**Protein abundance in mouse liver from Dguok knockout and control mice [1-414 of 1659]**

Livers were taken from mice lacking deoxyguanosine kinase (DGUOK) and from control mice, and their proteins were measured together. DGUOK phosphorylates deoxyguanosine in mitochondria to supply building blocks for mitochondrial DNA replication. Its loss depletes mitochondrial DNA and impairs mitochondrial function, yet knockout mice survive for a long time despite very low liver mtDNA. Knockout and control samples are pooled here, so this list shows the overall liver composition, not a comparison between genotypes.

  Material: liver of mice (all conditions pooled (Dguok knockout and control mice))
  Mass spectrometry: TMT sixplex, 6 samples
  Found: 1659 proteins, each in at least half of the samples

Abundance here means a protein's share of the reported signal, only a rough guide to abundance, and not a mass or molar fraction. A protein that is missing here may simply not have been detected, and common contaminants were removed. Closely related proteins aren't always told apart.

Gene	Description	Amount (%)
Cps1	Carbamoyl-phosphate synthase [ammonia], mitochondrial	5.1
Alb	Albumin	1.9
Beta-s	Beta-globin	1.2
Ass1	Argininosuccinate synthase	1.1
Aldh1l1	Cytosolic 10-formyltetrahydrofolate dehydrogenase	1
Adh1	Alcohol dehydrogenase 1	0.91
Hspd1	60 kDa heat shock protein, mitochondrial	0.9
Bhmt	Betaine--homocysteine S-methyltransferase 1	0.81
Hba-a1	Alpha globin 1	0.78
Glud1	Glutamate dehydrogenase 1, mitochondrial	0.76
Aldob	Fructose-bisphosphate aldolase B	0.75
Got2	Aspartate aminotransferase, mitochondrial	0.75
Gsta3	Glutathione S-transferase A3	0.74
Fasn	Fatty acid synthase	0.73
Gstm1	Glutathione S-transferase Mu 1	0.71
Arg1	Arginase-1	0.69
Ahcy	Adenosylhomocysteinase	0.66
Prdx1	Peroxiredoxin-1	0.64
Aldh2	Aldehyde dehydrogenase, mitochondrial	0.63
Uox	Uricase	0.62
Fbp1	Fructose-1,6-bisphosphatase 1	0.61
Acaa2	3-ketoacyl-CoA thiolase, mitochondrial	0.6
P4hb	Protein disulfide-isomerase	0.58
Aldh1a1	Aldehyde dehydrogenase 1A1	0.58
Ppia	Peptidyl-prolyl cis-trans isomerase A	0.58
Gapdh	Glyceraldehyde-3-phosphate dehydrogenase	0.56
Atp5f1b	ATP synthase F(1) complex catalytic subunit beta, mitochondrial	0.54
Hspa5	Endoplasmic reticulum chaperone BiP	0.53
Tf	Serotransferrin	0.53
Cat	Catalase	0.52
Rgn	Regucalcin	0.51
Hpd	4-hydroxyphenylpyruvate dioxygenase	0.51
Hspa8	Heat shock cognate 71 kDa protein	0.5
Pygl	Glycogen phosphorylase, liver form	0.5
Prdx6	Peroxiredoxin 6	0.49
Hmgcs2	Hydroxymethylglutaryl-CoA synthase, mitochondrial	0.48
Sord	Sorbitol dehydrogenase	0.48
Idh2	Isocitrate dehydrogenase [NADP], mitochondrial	0.45
Scp2	Sterol carrier protein 2	0.43
Atp5f1a	ATP synthase F(1) complex subunit alpha, mitochondrial	0.43
Hsp90ab1	Heat shock protein HSP 90-beta	0.42
Mdh2	Malate dehydrogenase, mitochondrial	0.42
Eno1	Alpha-enolase	0.42
Dmgdh	Dimethylglycine dehydrogenase, mitochondrial	0.42
Idh1	Isocitrate dehydrogenase [NADP] cytoplasmic	0.42
Pgk1	Phosphoglycerate kinase 1	0.4
Etfb	Electron transfer flavoprotein subunit beta	0.39
Hspe1	10 kDa heat shock protein, mitochondrial	0.38
Dbi	Acyl-CoA-binding protein	0.38
Krt8	Keratin, type II cytoskeletal 8	0.38
Mat1a	S-adenosylmethionine synthase isoform type-1	0.38
Pcx	Pyruvate carboxylase	0.37
Hspa9	Stress-70 protein, mitochondrial	0.36
Ca3	Carbonic anhydrase 3	0.36
Ldha	L-lactate dehydrogenase A chain	0.35
Otc	Ornithine transcarbamylase, mitochondrial	0.35
Pdia3	Protein disulfide-isomerase A3	0.35
Tpi1	Triosephosphate isomerase	0.34
Selenbp1	Methanethiol oxidase	0.33
Aldh6a1	Methylmalonate-semialdehyde/malonate-semialdehyde dehydrogenase [acylating], mitochondrial	0.33
Sod1	Superoxide dismutase [Cu-Zn]	0.32
Myh9	Myosin-9	0.32
Etfa	Electron transfer flavoprotein subunit alpha, mitochondrial	0.32
Gm20390	Nucleoside diphosphate kinase	0.31
Sardh	Sarcosine dehydrogenase, mitochondrial	0.31
Tkt	Transketolase	0.31
Gpx1	Glutathione peroxidase 1	0.31
Acat1	Acetyl-CoA acetyltransferase, mitochondrial	0.31
Oat	Ornithine aminotransferase, mitochondrial	0.3
Aass	Alpha-aminoadipic semialdehyde synthase, mitochondrial	0.3
Hadha	Trifunctional enzyme subunit alpha, mitochondrial	0.3
Ehhadh	Peroxisomal bifunctional enzyme	0.3
Akr1c6	Estradiol 17 beta-dehydrogenase 5	0.3
Hsp90b1	Endoplasmin	0.29
Acox1	Peroxisomal acyl-coenzyme A oxidase 1	0.29
Asl	Argininosuccinate lyase	0.29
Mthfd1	C-1-tetrahydrofolate synthase, cytoplasmic	0.28
Slc25a5	ADP/ATP translocase 2	0.28
Aco2	Aconitate hydratase, mitochondrial	0.28
Gstp1	Glutathione S-transferase P 1	0.28
Fabp1	Fatty acid-binding protein, liver	0.27
Adk	Adenosine kinase	0.26
Hadh	Hydroxyacyl-coenzyme A dehydrogenase, mitochondrial	0.26
Eef1a1	Elongation factor 1-alpha 1	0.26
Acsl1	Long-chain-fatty-acid--CoA ligase 1	0.26
Ces1d	Carboxylesterase 1D	0.26
Calr	Calreticulin	0.25
Sdha	Succinate dehydrogenase [ubiquinone] flavoprotein subunit, mitochondrial	0.24
Echs1	Enoyl-CoA hydratase, mitochondrial	0.24
Aldh7a1	Alpha-aminoadipic semialdehyde dehydrogenase	0.24
Adh5	Alcohol dehydrogenase class-3	0.23
Anxa6	Annexin	0.23
Mdh1	Malate dehydrogenase, cytoplasmic	0.23
Actn4	Alpha-actinin-4	0.23
Vcp	Transitional endoplasmic reticulum ATPase	0.22
Got1	Aspartate aminotransferase, cytoplasmic	0.22
Dld	Dihydrolipoyl dehydrogenase, mitochondrial	0.22
Cth	Cystathionine gamma-lyase	0.22
Anxa5	Annexin A5	0.22
Suclg2	Succinate--CoA ligase [GDP-forming] subunit beta, mitochondrial	0.22
Ephx2	Bifunctional epoxide hydrolase 2	0.22
Acads	Short-chain specific acyl-CoA dehydrogenase, mitochondrial	0.21
Pklr	Pyruvate kinase	0.21
Etfdh	Electron transfer flavoprotein-ubiquinone oxidoreductase, mitochondrial	0.21
Acsm1	Acyl-coenzyme A synthetase ACSM1, mitochondrial	0.21
Tkfc	Triokinase/FMN cyclase	0.21
Slc25a13	Electrogenic aspartate/glutamate antiporter SLC25A13, mitochondrial	0.21
Gnmt	Glycine N-methyltransferase	0.21
Calm3	Calmodulin	0.21
Aldh4a1	Delta-1-pyrroline-5-carboxylate dehydrogenase, mitochondrial	0.21
Apoa1	Apolipoprotein A-I	0.2
Acadvl	Very long-chain specific acyl-CoA dehydrogenase, mitochondrial	0.2
Acadl	Long-chain specific acyl-CoA dehydrogenase, mitochondrial	0.2
Hal	Histidine ammonia-lyase	0.2
Pzp	Pregnancy zone protein	0.19
Aldh9a1	4-trimethylaminobutyraldehyde dehydrogenase	0.19
Lap3	Cytosol aminopeptidase	0.19
Sod2	Superoxide dismutase [Mn], mitochondrial	0.19
Inmt	Indolethylamine N-methyltransferase	0.19
H2bc3	Histone H2B type 1-B	0.19
Pah	Phenylalanine-4-hydroxylase	0.19
Acadm	Medium-chain specific acyl-CoA dehydrogenase, mitochondrial	0.19
Acly	ATP-citrate synthase	0.19
Acaa1b	3-ketoacyl-CoA thiolase B, peroxisomal	0.19
Cbr1	Carbonyl reductase [NADPH] 1	0.18
Prdx5	Peroxiredoxin-5, mitochondrial	0.18
Eef2	Elongation factor 2	0.18
Pbld1	Phenazine biosynthesis-like domain-containing protein 1	0.18
Tst	Thiosulfate sulfurtransferase	0.18
Cltc	Clathrin heavy chain 1	0.18
Ppa1	Inorganic pyrophosphatase	0.18
Ugp2	UTP--glucose-1-phosphate uridylyltransferase	0.18
Tuba1c	Tubulin alpha-1C chain	0.18
Eif5a	Eukaryotic translation initiation factor 5A-1	0.18
Akr1a1	Aldo-keto reductase family 1 member A1	0.18
Rdh7	Retinol dehydrogenase 7	0.18
Fah	Fumarylacetoacetase	0.18
Pgm1	Phosphoglucomutase-1	0.17
Sult1a1	Sulfotransferase 1A1	0.17
Glul	Glutamine synthetase	0.17
Kyat3	Kynurenine--oxoglutarate transaminase 3	0.17
Tubb5	Tubulin beta-5 chain	0.17
Atp5pd	ATP synthase peripheral stalk subunit d, mitochondrial	0.16
Acsl5	Long-chain-fatty-acid--CoA ligase 5	0.16
Fh	Fumarate hydratase, mitochondrial	0.16
Vim	Vimentin	0.16
Haao	3-hydroxyanthranilate 3,4-dioxygenase	0.16
Aldh1b1	Aldehyde dehydrogenase X, mitochondrial	0.16
Mttp	Microsomal triglyceride transfer protein large subunit	0.16
Rplp2	Large ribosomal subunit protein P2	0.16
Cfl1	Cofilin-1	0.16
Hsd17b10	17beta-hydroxysteroid dehydrogenase type 10/short chain L-3-hydroxyacyl-CoA dehydrogenase	0.15
Ywhae	14-3-3 protein epsilon	0.15
Hgd	Homogentisate 1,2-dioxygenase	0.15
Ivd	Isovaleryl-CoA dehydrogenase, mitochondrial	0.15
Vdac1	Non-selective voltage-gated ion channel VDAC1	0.15
Sucla2	Succinate--CoA ligase [ADP-forming] subunit beta, mitochondrial	0.15
Rida	2-iminobutanoate/2-iminopropanoate deaminase	0.15
Shmt1	Serine hydroxymethyltransferase, cytosolic	0.15
Ugdh	UDP-glucose 6-dehydrogenase	0.15
Nnt	NAD(P) transhydrogenase, mitochondrial	0.15
Dpys	Dihydropyrimidinase	0.14
Hadhb	Trifunctional enzyme subunit beta, mitochondrial	0.14
Phb1	Prohibitin 1	0.14
Aco1	Cytoplasmic aconitate hydratase	0.14
Spna2	Spectrin alpha chain, non-erythrocytic 1	0.14
Ncl	Nucleolin	0.14
Hsd17b4	Peroxisomal multifunctional enzyme type 2	0.14
Qdpr	Dihydropteridine reductase	0.14
Prdx3	Thioredoxin-dependent peroxide reductase, mitochondrial	0.14
Gsta4	Glutathione S-transferase A4	0.14
Atp5po	ATP synthase peripheral stalk subunit OSCP, mitochondrial	0.13
Rps12	Small ribosomal subunit protein eS12	0.13
Aldh8a1	2-aminomuconic semialdehyde dehydrogenase	0.13
Gpd1	Glycerol-3-phosphate dehydrogenase	0.13
Gm10108		0.13
Slc25a3	Solute carrier family 25 member 3	0.13
C3	Complement C3	0.13
Bdh1	D-beta-hydroxybutyrate dehydrogenase, mitochondrial	0.12
Pfn1	Profilin-1	0.12
Atp5c1	ATP synthase gamma chain	0.12
Ak2	Adenylate kinase 2, mitochondrial	0.12
Ftcd	Formimidoyltransferase-cyclodeaminase	0.12
Cyp2d26	Cytochrome P450 2D26	0.12
Gm9493	Protein Gm9493	0.12
Cyp2c40	Cytochrome P450 2C40	0.12
Prdx2	Peroxiredoxin-2	0.12
Esd	S-formylglutathione hydrolase	0.12
Rrbp1	Ribosome-binding protein 1	0.12
Gstk1	Glutathione S-transferase kappa 1	0.12
Pdia4	Protein disulfide-isomerase A4	0.12
Gstz1	Maleylacetoacetate isomerase	0.12
Aldh3a2	Fatty aldehyde dehydrogenase	0.12
Mtarc2	Mitochondrial amidoxime reducing component 2	0.12
Gstm2	Glutathione S-transferase Mu 2	0.12
Snd1	Staphylococcal nuclease domain-containing protein 1	0.12
Psap	Sulfated glycoprotein 1	0.12
Eif4a1	Eukaryotic initiation factor 4A-I	0.12
Rack1	Small ribosomal subunit protein RACK1	0.12
Abhd14b	Alpha/beta hydrolase domain-containing protein 14B	0.12
Park7	Parkinson disease protein 7 homolog	0.11
Gm9242	Uncharacterized protein	0.11
Cyb5r3	NADH-cytochrome b5 reductase 3	0.11
Cs	Citrate synthase, mitochondrial	0.11
Akr1d1	Aldo-keto reductase family 1 member D1	0.11
Dlat	Dihydrolipoyllysine-residue acetyltransferase component of pyruvate dehydrogenase complex, mitochondrial	0.11
Me1	NADP-dependent malic enzyme	0.11
Uroc1	Urocanate hydratase	0.11
Sec14l2	SEC14-like protein 2	0.11
Akr1c13	Aldo-keto reductase family 1 member C13	0.11
Decr1	2,4-dienoyl-CoA reductase [(3E)-enoyl-CoA-producing], mitochondrial	0.11
Ctsd	Cathepsin D	0.11
Mgst1	Microsomal glutathione S-transferase 1	0.11
Gcdh	Glutaryl-CoA dehydrogenase, mitochondrial	0.11
Acsf2	Medium-chain acyl-CoA ligase ACSF2, mitochondrial	0.11
Cyb5	Cytochrome b-5, isoform CRA_a	0.11
Eci1	Enoyl-CoA delta isomerase 1, mitochondrial	0.11
Lmna	Prelamin-A/C	0.11
Rpsa	Small ribosomal subunit protein uS2	0.11
Nit2	Omega-amidase NIT2	0.11
Pdhb	Pyruvate dehydrogenase E1 component subunit beta, mitochondrial	0.11
Gpt	Alanine aminotransferase 1	0.11
Cyp2c29	Cytochrome P450 2C29	0.1
Rps3	Small ribosomal subunit protein uS3	0.1
Ppib	Peptidyl-prolyl cis-trans isomerase B	0.1
Cryz	Quinone oxidoreductase	0.1
Serpina1b	Alpha-1-antitrypsin 1-2	0.1
Rdx	Radixin	0.1
Atp5pf	ATP synthase peripheral stalk subunit F6, mitochondrial	0.1
Txn	Thioredoxin	0.1
Nqo2	Ribosyldihydronicotinamide dehydrogenase [quinone]	0.1
Ces1f	Carboxylesterase 1F	0.1
Lonp1	Lon protease homolog, mitochondrial	0.1
Hpx	Hemopexin	0.1
Dpyd	Dihydropyrimidine dehydrogenase [NADP(+)]	0.1
Ces1	Liver carboxylesterase 1	0.1
Fdps	Farnesyl pyrophosphate synthase	0.1
Ephx1	Epoxide hydrolase 1	0.1
Rplp0	Large ribosomal subunit protein uL10	0.1
Glo1	Lactoylglutathione lyase	0.099
Iqgap2	Ras GTPase-activating-like protein IQGAP2	0.099
Nipsnap1	Protein NipSnap homolog 1	0.099
Trap1	Heat shock protein 75 kDa, mitochondrial	0.098
Rps2	Small ribosomal subunit protein uS5	0.098
Ddt	D-dopachrome decarboxylase	0.098
Hsp90aa1	Heat shock protein HSP 90-alpha	0.097
Cmbl	Carboxymethylenebutenolidase homolog	0.097
Tufm	Elongation factor Tu, mitochondrial	0.094
Ahcyl1	S-adenosylhomocysteine hydrolase-like protein 1	0.094
Chdh	Choline dehydrogenase, mitochondrial	0.093
Pecr	Peroxisomal trans-2-enoyl-CoA reductase	0.092
Fmo5	Flavin-containing monooxygenase 5	0.092
Hmgcl	Hydroxymethylglutaryl-CoA lyase, mitochondrial	0.092
Maob	Amine oxidase [flavin-containing] B	0.091
Hacl1	2-hydroxyacyl-CoA lyase 1	0.09
Cox5a	Cytochrome c oxidase subunit 5A, mitochondrial	0.089
Suclg1	Succinate--CoA ligase [ADP/GDP-forming] subunit alpha, mitochondrial	0.089
Hnrnpa2b1	Heterogeneous nuclear ribonucleoproteins A2/B1	0.089
Cyp2e1	Cytochrome P450 2E1	0.089
Cpt2	Carnitine O-palmitoyltransferase 2, mitochondrial	0.089
Hibadh	3-hydroxyisobutyrate dehydrogenase, mitochondrial	0.088
Shmt2	Serine hydroxymethyltransferase, mitochondrial	0.088
Phb2	Prohibitin-2	0.088
Amdhd1	Probable imidazolonepropionase	0.087
Ywhaz	14-3-3 protein zeta/delta	0.087
Pabpc1	Polyadenylate-binding protein 1	0.087
Hsd17b13	17-beta-hydroxysteroid dehydrogenase 13	0.087
Tpm3	Tropomyosin alpha-3 chain	0.086
Acat3	Acetyl-Coenzyme A acetyltransferase 3	0.086
Por	NADPH--cytochrome P450 reductase	0.085
Atox1	Copper transport protein ATOX1	0.085
Gdi2	Rab GDP dissociation inhibitor beta	0.084
Hdlbp	Vigilin	0.084
Ak3	GTP:AMP phosphotransferase AK3, mitochondrial	0.084
Glyat	Glycine N-acyltransferase	0.084
Dbt	Lipoamide acyltransferase component of branched-chain alpha-keto acid dehydrogenase complex, mitochondrial	0.083
Agl	Protein Agl	0.083
4931406C07Rik	Ester hydrolase C11orf54 homolog	0.083
Pipox	Peroxisomal sarcosine oxidase	0.083
Ogdh	2-oxoglutarate dehydrogenase complex component E1	0.083
Sqor	Sulfide:quinone oxidoreductase, mitochondrial	0.082
Hsd11b1	11-beta-hydroxysteroid dehydrogenase 1	0.082
Tln1	Talin-1	0.082
Sdhb	Succinate dehydrogenase [ubiquinone] iron-sulfur subunit, mitochondrial	0.082
Uba1	Ubiquitin-like modifier-activating enzyme 1	0.082
Pccb	Propionyl-CoA carboxylase beta chain, mitochondrial	0.08
Abat	4-aminobutyrate aminotransferase, mitochondrial	0.08
Vdac3	Non-selective voltage-gated ion channel VDAC3	0.08
Slc27a2	Long-chain fatty acid transport protein 2	0.079
C1qbp	Complement component 1 Q subcomponent-binding protein, mitochondrial	0.079
Cyp2c37	Cytochrome P450 2C37	0.079
Myl6	Myosin light polypeptide 6	0.079
Tuba4a	Tubulin alpha-4A chain	0.078
Tgm2	Protein-glutamine gamma-glutamyltransferase 2	0.078
Acot1	Acyl-coenzyme A thioesterase 1	0.078
Gstm3	Glutathione S-transferase Mu 3	0.078
Ighm	Immunoglobulin heavy constant mu	0.078
Aifm1	Apoptosis-inducing factor 1, mitochondrial	0.078
Akr1c19	Aldo-keto reductase family 1, member C19	0.078
Aldh1a7	Aldehyde dehydrogenase, cytosolic 1	0.078
Psme1	Proteasome activator complex subunit 1	0.077
Ces2e	Pyrethroid hydrolase Ces2e	0.077
H4c1	Histone H4	0.077
Dhrs4	Dehydrogenase/reductase SDR family member 4	0.076
Pls3	Plastin-3	0.076
Hmgb1	High mobility group protein B1	0.076
Bphl	Serine hydrolase BPHL	0.076
Hnrnpk	Heterogeneous nuclear ribonucleoprotein K	0.076
Pcbd1	Pterin-4-alpha-carbinolamine dehydratase	0.075
Cox5b	Cytochrome c oxidase subunit 5B, mitochondrial	0.075
Eef1g	Elongation factor 1-gamma	0.075
Dlst	Dihydrolipoyllysine-residue succinyltransferase component of 2-oxoglutarate dehydrogenase complex, mitochondrial	0.074
Gstt1	Glutathione S-transferase theta-1	0.073
Rpl4	Large ribosomal subunit protein uL4	0.073
Grpel1	GrpE protein homolog 1, mitochondrial	0.073
Fga	Fibrinogen alpha chain	0.073
Gpi	Glucose-6-phosphate isomerase	0.072
Rps4x	Small ribosomal subunit protein eS4	0.072
Vdac2	Voltage-dependent anion-selective channel protein 2	0.071
Ugt2b5	UDP-glucuronosyltransferase	0.071
Pebp1	Phosphatidylethanolamine-binding protein 1	0.07
Gatd3	Glutamine amidotransferase-like class 1 domain-containing protein 3, mitochondrial	0.07
Flnb	Filamin-B	0.07
Cyp2a12	Cytochrome P450 2A12	0.069
Atp5f1d	ATP synthase F(1) complex subunit delta, mitochondrial	0.069
Eef1b	Elongation factor 1-beta	0.069
Ddah1	Dimethylarginine dimethylaminohydrolase 1, isoform CRA_a	0.069
Slc27a5	Long-chain fatty acid transport protein 5	0.069
Atp1a1	Sodium/potassium-transporting ATPase subunit alpha-1	0.069
Agmat	Guanidino acid hydrolase, mitochondrial	0.068
Rnh1	Ribonuclease inhibitor	0.067
Fmo3	Flavin-containing monooxygenase 3	0.067
H2ac25	Histone H2A type 3	0.067
Pck1	Phosphoenolpyruvate carboxykinase, cytosolic [GTP]	0.066
Gk	Glycerol kinase	0.066
Cct8	T-complex protein 1 subunit theta	0.066
Aldh5a1	Succinate-semialdehyde dehydrogenase, mitochondrial	0.065
Stip1	Stress-induced-phosphoprotein 1	0.065
Psma7	Proteasome subunit alpha type-7	0.065
Cald1	Caldesmon 1	0.065
Fgb	Fibrinogen beta chain	0.064
Ctsb	Cathepsin B	0.064
Rps19	Small ribosomal subunit protein eS19	0.063
Agxt2	Alanine--glyoxylate aminotransferase 2, mitochondrial	0.063
Csad	Cysteine sulfinic acid decarboxylase	0.063
Gulo	L-gulonolactone oxidase	0.062
Gsta1	Glutathione S-transferase A1	0.061
Rps3a	Small ribosomal subunit protein eS1	0.061
Tmt1b	Thiol S-methyltransferase TMT1B	0.061
Hnrnpab	Heterogeneous nuclear ribonucleoprotein A/B	0.061
Ndrg2	Protein NDRG2	0.061
Aars1	Alanine--tRNA ligase, cytoplasmic	0.06
Gm10335	Protein Gm10335	0.06
Pgam1	Phosphoglycerate mutase 1	0.06
Hebp1	Heme-binding protein 1	0.06
Taldo1	Transaldolase	0.059
Rpl17	Large ribosomal subunit protein uL22	0.058
Slc25a20	Mitochondrial carnitine/acylcarnitine carrier protein	0.058
Rps16	Small ribosomal subunit protein uS9	0.058
Eef1d	Elongation factor 1-delta	0.058
Fgg	Fibrinogen gamma chain	0.058
Acot13	Acyl-coenzyme A thioesterase 13	0.058
Aox3	Aldehyde oxidase 3	0.057
Ttc38	Tetratricopeptide repeat protein 38	0.057
Cyp3a41a	Cytochrome P450 3A41	0.057
Nampt	Nicotinamide phosphoribosyltransferase	0.057
Rpn1	Dolichyl-diphosphooligosaccharide--protein glycosyltransferase subunit 1	0.057
Pa2g4	Proliferation-associated protein 2G4	0.057
Canx	Calnexin	0.057
Blvrb	Flavin reductase (NADPH)	0.057
Pcca	Propionyl-CoA carboxylase alpha chain, mitochondrial	0.057
Uqcrc1	Cytochrome b-c1 complex subunit 1, mitochondrial	0.057
Stard10	START domain-containing protein 10	0.057
Psma6	Proteasome subunit alpha type-6	0.056
Hyou1	Hypoxia up-regulated protein 1	0.055
Sult1d1	Sulfotransferase 1 family member D1	0.055
Vwa8	von Willebrand factor A domain-containing protein 8	0.055
Cyc1	Cytochrome c1, heme protein, mitochondrial	0.055
Rps11	Small ribosomal subunit protein uS17	0.055
Hnrnpu	Heterogeneous nuclear ribonucleoprotein U	0.055
Cox4i1	Cytochrome c oxidase subunit 4 isoform 1, mitochondrial	0.055
Grhpr	Glyoxylate reductase/hydroxypyruvate reductase	0.054
Comt	Catechol O-methyltransferase	0.054
Hint1	Adenosine 5'-monophosphoramidase HINT1	0.054
Mccc1	Methylcrotonoyl-CoA carboxylase subunit alpha, mitochondrial	0.054
Mmut	Methylmalonyl-CoA mutase, mitochondrial	0.054
Papss2	Bifunctional 3'-phosphoadenosine 5'-phosphosulfate synthase 2	0.054
Ywhag	14-3-3 protein gamma	0.054
Cyp27a1	Sterol 26-hydroxylase, mitochondrial	0.054
Acsm5	Acyl-coenzyme A synthetase ACSM5, mitochondrial	0.054
Anxa4	Annexin A4	0.054
Pkm	Pyruvate kinase PKM	0.054
Ugt1a1	UDP-glucuronosyltransferase 1A1	0.054
Gclc	Glutamate--cysteine ligase catalytic subunit	0.054
Dstn	Destrin	0.053
Tpt1	Translationally-controlled tumor protein	0.053
Dhdh	Trans-1,2-dihydrobenzene-1,2-diol dehydrogenase	0.052
Hspa4	Heat shock 70 kDa protein 4	0.052
Hibch	3-hydroxyisobutyryl-CoA hydrolase, mitochondrial	0.052
Rps25	Small ribosomal subunit protein eS25	0.052
Agxt	Alanine--glyoxylate aminotransferase	0.052
Dnaja1	DnaJ homolog subfamily A member 1	0.052
Lrrc59	Leucine-rich repeat-containing protein 59	0.051
Rpl7	Large ribosomal subunit protein uL30	0.051
Ahnak	Protein Ahnak	0.051
Ldhd	Probable D-lactate dehydrogenase, mitochondrial	0.05
Gm4952	Glycine N-acyltransferase-like protein	0.05
Lgals1	Galectin-1	0.05
Uqcrc2	Cytochrome b-c1 complex subunit 2, mitochondrial	0.05
Gstm6	Glutathione S-transferase Mu 6	0.05
Gsto1	Glutathione S-transferase omega-1	0.049
Gc	Vitamin D-binding protein	0.049
Gstt3	Glutathione S-transferase theta-3	0.049
Pgd	6-phosphogluconate dehydrogenase, decarboxylating	0.049

The urea cycle enzyme carbamoyl-phosphate synthase 1 leads the list, with argininosuccinate synthase and arginase-1 also near the top, alongside albumin and other hallmark hepatocyte enzymes such as aldolase B, betaine–homocysteine methyltransferase and uricase. Beta- and alpha-globin rank highly because liver tissue holds a lot of blood. Values are each protein's share of the total measured intensity, not absolute amounts.